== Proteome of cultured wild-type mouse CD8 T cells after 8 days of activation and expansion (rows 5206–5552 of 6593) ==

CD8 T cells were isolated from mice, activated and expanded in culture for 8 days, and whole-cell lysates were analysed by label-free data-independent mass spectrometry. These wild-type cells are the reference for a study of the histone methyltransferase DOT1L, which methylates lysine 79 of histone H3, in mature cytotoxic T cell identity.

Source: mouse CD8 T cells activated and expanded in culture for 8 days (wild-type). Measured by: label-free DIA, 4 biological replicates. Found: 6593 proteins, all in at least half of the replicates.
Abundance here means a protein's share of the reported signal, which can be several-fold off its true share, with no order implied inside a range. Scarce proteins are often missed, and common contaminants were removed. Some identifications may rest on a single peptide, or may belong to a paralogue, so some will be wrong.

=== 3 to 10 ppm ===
Gene	Accession	Protein name
Acbd5	Q5XG73	Acyl-CoA-binding domain-containing protein 5
Acox1	Q9R0H0	Peroxisomal acyl-coenzyme A oxidase 1
Adam8	Q05910	Disintegrin and metalloproteinase domain-containing protein 8
Adat2	Q6P6J0	tRNA-specific adenosine deaminase 2
Aebp2	Q9Z248	Zinc finger protein AEBP2
Aff3	P51827	AF4/FMR2 family member 3
Afmid	Q8K4H1	Kynurenine formamidase
Ahdc1	Q6PAL7	Transcription factor Gibbin
Akap10	O88845	A-kinase anchor protein 10, mitochondrial
Akt1s1	Q9D1F4	Proline-rich AKT1 substrate 1
Alcam	Q61490	CD166 antigen
Alkbh8	Q80Y20	tRNA (carboxymethyluridine(34)-5-O)-methyltransferase ALKBH8
Ankrd52	Q8BTI7	Serine/threonine-protein phosphatase 6 regulatory ankyrin repeat subunit C
Ap1s3	Q7TN05	AP-1 complex subunit sigma-3
Ap4s1	Q9WVL1	AP-4 complex subunit sigma-1
Ap5m1	Q8BJ63	AP-5 complex subunit mu-1
Arhgap11a	Q80Y19	Rho GTPase-activating protein 11A
Arhgap12	Q8C0D4	Rho GTPase-activating protein 12
Arl2bp	Q9D385	ADP-ribosylation factor-like protein 2-binding protein
Arl5a	Q80ZU0	ADP-ribosylation factor-like protein 5A
Asb6	Q91ZU1	Ankyrin repeat and SOCS box protein 6
Atf7	Q8R0S1	Cyclic AMP-dependent transcription factor ATF-7
Atp2c1	Q80XR2	Calcium-transporting ATPase type 2C member 1
Atp6v0a1	Q9Z1G4	V-type proton ATPase 116 kDa subunit a 1
Atp8b2	P98199	Phospholipid-transporting ATPase ID
Atxn1l	P0C7T6	Ataxin-1-like
Bach2	P97303	Transcription regulator protein BACH2
Bad	Q61337	Bcl2-associated agonist of cell death
Bag4	Q8CI61	BAG family molecular chaperone regulator 4
Basp1	Q91XV3	Brain acid soluble protein 1
Bbx	Q8VBW5	HMG box transcription factor BBX
Bcl9l	Q67FY2	B-cell CLL/lymphoma 9-like protein
Bcr	Q6PAJ1	Breakpoint cluster region protein
Birc5	O70201	Baculoviral IAP repeat-containing protein 5
Bnip2	O54940	BCL2/adenovirus E1B 19 kDa protein-interacting protein 2
Brd9	Q3UQU0	Bromodomain-containing protein 9
Brms1l	Q3U1T3	Breast cancer metastasis-suppressor 1-like protein
C1galt1	Q9JJ06	Glycoprotein-N-acetylgalactosamine 3-beta-galactosyltransferase 1
C2cd2l	Q80X80	Phospholipid transfer protein C2CD2L
C2cd3	Q52KB6	C2 domain-containing protein 3
Cables1	Q9ESJ1	CDK5 and ABL1 enzyme substrate 1
Casp9	Q8C3Q9	Caspase-9
Ccdc167	Q9D162	Coiled-coil domain-containing protein 167
Ccdc174	Q3U155	Coiled-coil domain-containing protein 174
Ccdc61	Q3UJV1	Centrosomal protein CCDC61
Ccdc85c	E9Q6B2	Coiled-coil domain-containing protein 85C
Ccdc88c	Q6VGS5	Protein Daple
Ccnb1	P24860	G2/mitotic-specific cyclin-B1
Ccnc	Q62447	Cyclin-C
Ccnd2	P30280	G1/S-specific cyclin-D2
Ccsap	Q8QZT2	Centriole, cilia and spindle-associated protein
Cd1d1	P11609	Antigen-presenting glycoprotein CD1d1
Cd9	P40240	CD9 antigen
Cdkal1	Q91WE6	Threonylcarbamoyladenosine tRNA methylthiotransferase
Cdkn2b	P55271	Cyclin-dependent kinase 4 inhibitor B
Cdkn2d	Q60773	Cyclin-dependent kinase 4 inhibitor D
Cdyl	Q9WTK2	Chromodomain Y-like protein
Cenph	Q9QYM8	Centromere protein H
Cenpu	Q8C4M7	Centromere protein U
Cep170	Q6A065	Centrosomal protein of 170 kDa
Chek2	Q9Z265	Serine/threonine-protein kinase Chk2
Ckap2l	Q7TS74	Cytoskeleton-associated protein 2-like
Clcn7	O70496	H(+)/Cl(-) exchange transporter 7
Cmip	Q9D486	C-Maf-inducing protein
Cnot7	Q60809	CCR4-NOT transcription complex subunit 7
Commd4	Q9CQ02	COMM domain-containing protein 4
Coq7	P97478	NADPH-dependent 3-demethoxyubiquinone 3-hydroxylase, mitochondrial
Cwf19l2	Q8BG79	CWF19-like protein 2
Cyhr1	Q9QXA1	Cysteine and histidine-rich protein 1
Dalrd3	Q6PJN8	DALR anticodon-binding domain-containing protein 3
Dapl1	Q9D757	Death-associated protein-like 1
Dapp1	Q9QXT1	Dual adapter for phosphotyrosine and 3-phosphotyrosine and 3-phosphoinositide
Dcun1d2/Dcun1d1	Q8BZJ7	DCN1-like protein 2
Dcxr	Q91X52	L-xylulose reductase
Dennd1b	Q3U1T9	DENN domain-containing protein 1B
Dennd6a	Q8BH65	Protein DENND6A
Dhx34	Q9DBV3	Probable ATP-dependent RNA helicase DHX34
Dipk1b	Q99ML4	Divergent protein kinase domain 1B
Dnaja4	Q9JMC3	DnaJ homolog subfamily A member 4
Dnlz	Q9D113	DNL-type zinc finger protein
Dnttip1	Q99LB0	Deoxynucleotidyltransferase terminal-interacting protein 1
Dph3	Q8K0W9	Diphthamide biosynthesis protein 3
Ebpl	Q9D0P0	Emopamil-binding protein-like
Edem3	Q2HXL6	ER degradation-enhancing alpha-mannosidase-like protein 3
Eef1akmt2	Q9D853	EEF1A lysine methyltransferase 2
Eif2ak3	Q9Z2B5	Eukaryotic translation initiation factor 2-alpha kinase 3
Eif4ebp2	P70445	Eukaryotic translation initiation factor 4E-binding protein 2
Elp5	Q99L85	Elongator complex protein 5
Emsy	Q8BMB0	BRCA2-interacting transcriptional repressor EMSY
Epc1	Q8C9X6	Enhancer of polycomb homolog 1
Eral1	Q9CZU4	GTPase Era, mitochondrial
Etv3	Q8R4Z4	ETS translocation variant 3
Fads1	Q920L1	Acyl-CoA (8-3)-desaturase
Fam117a	Q7TNF9	Protein FAM117A
Fam185a	Q7TPD2	Protein FAM185A
Farp1	F8VPU2	FERM, ARHGEF and pleckstrin domain-containing protein 1
Fas	P25446	Tumor necrosis factor receptor superfamily member 6
Fbxo28	Q8BIG4	F-box only protein 28
Fbxo30	Q8BJL1	F-box only protein 30
Fbxo4	Q8CHQ0	F-box only protein 4
Fcho2	Q3UQN2	F-BAR domain only protein 2
Flad1	Q8R123	FAD synthase
Foxj3	Q8BUR3	Forkhead box protein J3
Foxp4	Q9DBY0	Forkhead box protein P4
Gab3	Q8BSM5	GRB2-associated-binding protein 3
Gdpgp1	Q3TLS3	GDP-D-glucose phosphorylase 1
Gigyf1	Q99MR1	GRB10-interacting GYF protein 1
Gm11437	Q5QR91	Uncharacterized protein C17orf78 homolog
Gosr1	O88630	Golgi SNAP receptor complex member 1
Gpatch11	Q3UFS4	G patch domain-containing protein 11
Gpn1	Q8VCE2	GPN-loop GTPase 1
Gramd1a	Q8VEF1	Protein Aster-A
Gramd1b/Gramd1a	Q80TI0	Protein Aster-B
Gtf2h4	O70422	General transcription factor IIH subunit 4
Gtf3c2	Q8BL74	General transcription factor 3C polypeptide 2
Guf1	Q8C3X4	Translation factor Guf1, mitochondrial
Haspin	Q9Z0R0	Serine/threonine-protein kinase haspin
Haus3	Q8QZX2	HAUS augmin-like complex subunit 3
Haus4	Q8BFT2	HAUS augmin-like complex subunit 4
Hck	P08103	Tyrosine-protein kinase HCK
Hdac4	Q6NZM9	Histone deacetylase 4
Helz	Q6DFV5	Probable helicase with zinc finger domain
Hemk2	Q6SKR2	Methyltransferase HEMK2
Hjurp	Q6PG16	Holliday junction recognition protein
Hps5	P59438	BLOC-2 complex member HPS5
Hps6	Q8BLY7	BLOC-2 complex member HPS6
Hus1	Q8BQY8	Checkpoint protein HUS1
Icos	Q9WVS0	Inducible T-cell costimulator
Ier3ip1	Q9CR20	Immediate early response 3-interacting protein 1
Ifi208	Q3V3Q4	Interferon-activable protein 208
Igfbp1	P47876	Insulin-like growth factor-binding protein 1
Igflr1	Q3U4N7	IGF-like family receptor 1
Il10rb	Q61190	Interleukin-10 receptor subunit beta
Ilrun	Q3TT38	Protein ILRUN
Inf2	Q0GNC1	Inverted formin-2
Irak1	Q62406	Interleukin-1 receptor-associated kinase 1
Irs2	P81122	Insulin receptor substrate 2
Jmjd1c	Q69ZK6	Probable JmjC domain-containing histone demethylation protein 2C
Kat5	Q8CHK4	Histone acetyltransferase KAT5
Kct2	Q8K201	Keratinocyte-associated transmembrane protein 2
Kctd10	Q922M3	BTB/POZ domain-containing adapter for CUL3-mediated RhoA degradation protein 3
Kdm1b	Q8CIG3	Lysine-specific histone demethylase 1B
Kdm4b	Q91VY5	Lysine-specific demethylase 4B
Kdm5a	Q3UXZ9	Lysine-specific demethylase 5A
Kera	O35367	Keratocan
Kif3b	Q61771	Kinesin-like protein KIF3B
Kifbp	Q6ZPU9	KIF-binding protein
Kiz	Q3UXL4	Centrosomal protein kizuna
Kmt2a	P55200	Histone-lysine N-methyltransferase 2A
Kmt2b	O08550	Histone-lysine N-methyltransferase 2B
Kmt5c	Q6Q783	Histone-lysine N-methyltransferase KMT5C
Krtcap2	Q5RL79	Dolichyl-diphosphooligosaccharide--protein glycosyltransferase subunit KCP2
L2hgdh	Q91YP0	L-2-hydroxyglutarate dehydrogenase, mitochondrial
Lgals8	Q9JL15	Galectin-8
Lias	Q99M04	Lipoyl synthase, mitochondrial
Lpcat1	Q3TFD2	Lysophosphatidylcholine acyltransferase 1
Lpin1	Q91ZP3	Phosphatidate phosphatase LPIN1
Lrif1	Q8CDD9	Ligand-dependent nuclear receptor-interacting factor 1
Ltv1	Q6NSQ7	Protein LTV1 homolog
Ly75	Q60767	Lymphocyte antigen 75
Lyrm7	Q9DA03	Complex III assembly factor LYRM7
Lztfl1	Q9JHQ5	Leucine zipper transcription factor-like protein 1
Map2k6	P70236	Dual specificity mitogen-activated protein kinase kinase 6
Marcksl1	P28667	MARCKS-related protein
Mcrs1	Q99L90	Microspherule protein 1
Mcur1	Q9CXD6	Mitochondrial calcium uniporter regulator 1
Mea1	Q64327	Male-enhanced antigen 1
Mfn2	Q80U63	Mitofusin-2
Mfsd1	Q9DC37	Lysosomal dipeptide transporter MFSD1
Mis12	Q9CY25	Protein MIS12 homolog
Mkln1	O89050	Muskelin
Mknk1	O08605	MAP kinase-interacting serine/threonine-protein kinase 1
Mlf2	Q99KX1	Myeloid leukemia factor 2
Mllt3	A2AM29	Protein AF-9
Mlst8	Q9DCJ1	Target of rapamycin complex subunit LST8
Mmtag2	Q99LX5	Multiple myeloma tumor-associated protein 2 homolog
Mocs1	Q5RKZ7	Molybdenum cofactor biosynthesis protein 1
Mocs3	A2BDX3	Adenylyltransferase and sulfurtransferase MOCS3
Mon1a	Q6PDG8	Vacuolar fusion protein MON1 homolog A
Mrgbp	Q9DAT2	MRG/MORF4L-binding protein
Mrtfb	P59759	Myocardin-related transcription factor B
Msi2	Q920Q6	RNA-binding protein Musashi homolog 2
Mtfr1l	Q9CWE0	Mitochondrial fission regulator 1-like
Mthfsd	Q3URQ7	Methenyltetrahydrofolate synthase domain-containing protein
Mtm1	Q9Z2C5	Myotubularin
Myadm	O35682	Myeloid-associated differentiation marker
Myo1b	P46735	Unconventional myosin-Ib
Naa38	Q9D2U5	N-alpha-acetyltransferase 38, NatC auxiliary subunit
Naaa	Q9D7V9	N-acylethanolamine-hydrolyzing acid amidase
Ncdn	Q9Z0E0	Neurochondrin
Ncoa6	Q9JL19	Nuclear receptor coactivator 6
Ndc80	Q9D0F1	Kinetochore protein NDC80 homolog
Niban2	Q8R1F1	Protein Niban 2
Nlrx1	Q3TL44	NLR family member X1
Notch1	Q01705	Neurogenic locus notch homolog protein 1
Nsmaf	O35242	Protein FAN
Nsun6	Q7TS68	tRNA (cytosine(72)-C(5))-methyltransferase NSUN6
Nudt4	Q8R2U6	Diphosphoinositol polyphosphate phosphohydrolase 2
Nuf2	Q99P69	Kinetochore protein Nuf2
Ogg1	O08760	N-glycosylase/DNA lyase
Otud5	Q3U2S4	OTU domain-containing protein 5
Pank4	Q80YV4	4'-phosphopantetheine phosphatase
Pdcd2l	Q8C5N5	Programmed cell death protein 2-like
Pdzd11	Q9CZG9	PDZ domain-containing protein 11
Pglyrp1	O88593	Peptidoglycan recognition protein 1
Phyh	O35386	Phytanoyl-CoA dioxygenase, peroxisomal
Pi4kb	Q8BKC8	Phosphatidylinositol 4-kinase beta
Pigo	Q9JJI6	GPI ethanolamine phosphate transferase 3, catalytic subunit
Pik3ap1	Q9EQ32	Phosphoinositide 3-kinase adapter protein 1
Pithd1	Q8BWR2	PITH domain-containing protein 1
Plcb2	A3KGF7	1-phosphatidylinositol 4,5-bisphosphate phosphodiesterase beta-2
Poglut1	Q8BYB9	Protein O-glucosyltransferase 1
Polr2d	Q9D7M8	DNA-directed RNA polymerase II subunit RPB4
Polr3b	P59470	DNA-directed RNA polymerase III subunit RPC2
Polr3d	Q91WD1	DNA-directed RNA polymerase III subunit RPC4
Pomp	Q9CQT5	Proteasome maturation protein
Ppp1r35	Q9D8C8	Protein phosphatase 1 regulatory subunit 35
Pptc7	Q6NVE9	Protein phosphatase PTC7 homolog
Prkar2b	P31324	cAMP-dependent protein kinase type II-beta regulatory subunit
Prkx	Q922R0	cAMP-dependent protein kinase catalytic subunit PRKX
Prmt9	Q3U3W5	Protein arginine N-methyltransferase 9
Ptp4a2/Ptp4a1	O70274	Protein tyrosine phosphatase type IVA 2
Ptpre	P49446	Receptor-type tyrosine-protein phosphatase epsilon
Pusl1	A2ADA5	tRNA pseudouridine synthase-like 1
Q3TEI4	Q3TEI4	Uncharacterized protein C15orf39 homolog
Q80X32	Q80X32	UPF0461 protein C5orf24 homolog
Q8K207	Q8K207	Uncharacterized protein C1orf21 homolog
Q922M7	Q922M7	Ashwin
Q9CR55	Q9CR55	UPF0547 protein C16orf87 homolog
Q9CYI0	Q9CYI0	Protein Njmu-R1
Rab11a	P62492	Ras-related protein Rab-11A
Rab11fip1	Q9D620	Rab11 family-interacting protein 1
Rabgap1l	A6H6A9	Rab GTPase-activating protein 1-like
Rad51c	Q924H5	DNA repair protein RAD51 homolog 3
Rai1	Q61818	Retinoic acid-induced protein 1
Ralgapa1	Q6GYP7	Ral GTPase-activating protein subunit alpha-1
Rap1gap2	Q5SVL6	Rap1 GTPase-activating protein 2
Rap2c	Q8BU31	Ras-related protein Rap-2c
Rcbtb1	Q6NXM2	RCC1 and BTB domain-containing protein 1
Rcn3	Q8BH97	Reticulocalbin-3
Recql4	Q75NR7	ATP-dependent DNA helicase Q4
Reep3	Q99KK1	Receptor expression-enhancing protein 3
Relb	Q04863	Transcription factor RelB
Resf1	Q5DTW7	Retroelement silencing factor 1
Retreg2	Q6NS82	Reticulophagy regulator 2
Rgs22	G3UYX5	Regulator of G-protein signaling 22
Rhoh	Q9D3G9	Rho-related GTP-binding protein RhoH
Rint1	Q8BZ36	RAD50-interacting protein 1
Rprd1a	Q8VDS4	Regulation of nuclear pre-mRNA domain-containing protein 1A
Rptor	Q8K4Q0	Regulatory-associated protein of mTOR
Rtn4ip1	Q924D0	NAD(P)H oxidoreductase RTN4IP1, mitochondrial
Runx1	Q03347	Runt-related transcription factor 1
Rusf1	Q91W34	RUS family member 1
Rxrb	P28704	Retinoic acid receptor RXR-beta
Saysd1	Q8K190	SAYSvFN domain-containing protein 1
Sdcbp	O08992	Syntenin-1
Selenos	Q9BCZ4	Selenoprotein S
Sepsecs	Q6P6M7	O-phosphoseryl-tRNA(Sec) selenium transferase
Setd2	E9Q5F9	Histone-lysine N-methyltransferase SETD2
Setd6	Q9CWY3	N-lysine methyltransferase SETD6
Sgo1	Q9CXH7	Shugoshin 1
Sirt5	Q8K2C6	NAD-dependent protein deacylase sirtuin-5, mitochondrial
Slc20a1	Q61609	Sodium-dependent phosphate transporter 1
Slc25a35	Q5SWT3	Solute carrier family 25 member 35
Slc25a40	Q8BGP6	Mitochondrial glutathione transporter SLC25A40
Slc33a1	Q99J27	Acetyl-coenzyme A transporter 1
Slc35c1	Q8BLX4	GDP-fucose transporter 1
Smg5	Q6ZPY2	Nonsense-mediated mRNA decay factor SMG5
Snupn	Q80W37	Snurportin-1
Snx18	Q91ZR2	Sorting nexin-18
Spart	Q8R1X6	Spartin
Spata13	Q5DU57	Spermatogenesis-associated protein 13
Spint2	Q9WU03	Kunitz-type protease inhibitor 2
St3gal4	Q91Y74	CMP-N-acetylneuraminate-beta-galactosamide-alpha-2,3-sialyltransferase 4
St8sia1	Q64687	Alpha-N-acetylneuraminide alpha-2,8-sialyltransferase
Stab2	Q8R4U0	Stabilin-2
Stau1	Q9Z108	Double-stranded RNA-binding protein Staufen homolog 1
Sun1	Q9D666	SUN domain-containing protein 1
Surf2	P09926	Surfeit locus protein 2
Syk	P48025	Tyrosine-protein kinase SYK
Tab2	Q99K90	TGF-beta-activated kinase 1 and MAP3K7-binding protein 2
Tada1	Q99LM9	Transcriptional adapter 1
Taf1c	Q6PDZ2	TATA box-binding protein-associated factor RNA polymerase I subunit C
Tasor	Q69ZR9	Protein TASOR
Tcf19	Q99KJ5	Transcription factor 19-like protein
Tcf25	Q8R3L2	Ribosome quality control complex subunit TCF25
Tdrp	Q8C5P7	Testis development-related protein
Tepsin	Q3U3N6	AP-4 complex accessory subunit Tepsin
Tmc6	Q7TN60	Transmembrane channel-like protein 6
Tmc8	Q7TN58	Transmembrane channel-like protein 8
Tmed8	Q3UHI4	Protein TMED8
Tmem106a	Q8VC04	Transmembrane protein 106A
Tmem126b	Q9D1R1	Complex I assembly factor TMEM126B, mitochondrial
Tmem163	Q8C996	Transmembrane protein 163
Tmem39b	Q810L4	Transmembrane protein 39B
Tmem41b	Q8K1A5	Transmembrane protein 41B
Tmub1	Q9JMG3	Transmembrane and ubiquitin-like domain-containing protein 1
Tnfrsf1b	P25119	Tumor necrosis factor receptor superfamily member 1B
Tnfrsf26	P83626	Tumor necrosis factor receptor superfamily member 26
Tnks1bp1	P58871	182 kDa tankyrase-1-binding protein
Tnrc6b	Q8BKI2	Trinucleotide repeat-containing gene 6B protein
Tomm40l	Q9CZR3	Mitochondrial import receptor subunit TOM40B
Tor1aip2	Q8BYU6	Torsin-1A-interacting protein 2
Trim24	Q64127	Transcription intermediary factor 1-alpha
Trip10	Q8CJ53	Cdc42-interacting protein 4
Trmt11	Q9CWH5	tRNA (guanine(10)-N(2))-methyltransferase TRMT11
Trmu	Q9DAT5	Mitochondrial tRNA-specific 2-thiouridylase 1
Tsen15	Q8R3W5	tRNA-splicing endonuclease subunit Sen15
Tspan31	Q9CQ88	Tetraspanin-31
Tubgcp6	G5E8P0	Gamma-tubulin complex component 6
Ube2e3/Ube2e2	P52483	Ubiquitin-conjugating enzyme E2 E3
Ube2t	Q9CQ37	Ubiquitin-conjugating enzyme E2 T
Unk	Q8BL48	RING finger protein unkempt homolog
Upp1	P52624	Uridine phosphorylase 1
Urgcp	Q5NCI0	Up-regulator of cell proliferation
Urm1	Q9D2P4	Ubiquitin-related modifier 1
Usp36	B1AQJ2	Ubiquitin carboxyl-terminal hydrolase 36
Usp46/Usp12	P62069	Ubiquitin carboxyl-terminal hydrolase 46
Vamp4	O70480	Vesicle-associated membrane protein 4
Vcpkmt	Q8C436	Protein N-lysine methyltransferase METTL21D
Vmp1	Q99KU0	Vacuole membrane protein 1
Vnn1	Q9Z0K8	Pantetheinase
Vps50	Q8CI71	Syndetin
Wars2	Q9CYK1	Tryptophan--tRNA ligase, mitochondrial
Wdr11	Q8K1X1	WD repeat-containing protein 11
Whr1	Q9JHN8	Winged helix repair factor 1
Wwp2	Q9DBH0	NEDD4-like E3 ubiquitin-protein ligase WWP2
Yeats2	Q3TUF7	YEATS domain-containing protein 2
Yif1a	Q91XB7	Protein YIF1A
Yju2	Q9D6J3	Splicing factor YJU2
Zbtb11	G5E8B9	Zinc finger and BTB domain-containing protein 11
Zc3h12d	Q8BIY3	Probable ribonuclease ZC3H12D
Zcchc9	Q8R1J3	Zinc finger CCHC domain-containing protein 9
Zeb1	Q64318	Zinc finger E-box-binding homeobox 1
Zfand1	Q8BFR6	AN1-type zinc finger protein 1
Zfp91	Q62511	E3 ubiquitin-protein ligase ZFP91
Zkscan3	Q91VW9	Zinc finger protein with KRAB and SCAN domains 3
Zmat3	O54836	Zinc finger matrin-type protein 3
Zmym5/Zmym2	Q3U2E2	Zinc finger MYM-type protein 5
Znf143	O70230	Zinc finger protein 143
Znf346	Q9R0B7	Zinc finger protein 346
Znf574	Q8BY46	Zinc finger protein 574
Znf652	Q5DU09	Zinc finger protein 652
Znf687	Q9D2D7	Zinc finger protein 687
Znf787	Q8BIF9	Zinc finger protein 787
Zng1	Q8VEH6	Zinc-regulated GTPase metalloprotein activator 1
Znrf2	Q71FD5	E3 ubiquitin-protein ligase ZNRF2